== RBM25 RNA binding motif protein 25 in Bos taurus ==

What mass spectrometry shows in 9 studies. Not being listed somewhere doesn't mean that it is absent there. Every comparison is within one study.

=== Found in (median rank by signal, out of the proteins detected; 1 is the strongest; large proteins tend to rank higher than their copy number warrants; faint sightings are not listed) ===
MDBK cells  no. 720 of 3100 (1 study)
MDBK cells (Bos taurus with Caprine alphaherpesvirus 1)  no. 770 of 3100 (1 study)
myoblasts  no. 1200 of 4800 (1 study)
blastocyst  no. 1100 of 2300 (1 study)
granulosa cells  no. 1500 of 4100 (1 study)
testis  no. 1700 of 4400 (1 study)
cumulus cells  no. 1400 of 2100 (1 study)
anterior pituitary  no. 2200 of 3800 (1 study)
arcuate nucleus  no. 2500 of 4300 (1 study)
kidney  no. 3600 of 5200 (1 study)

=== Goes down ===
primary bovine myoblast lines derived from skeletal muscle and expanded in culture | conventional differentiation medium vs undifferentiated myoblasts in myoblast medium | 1.5-fold (n=2)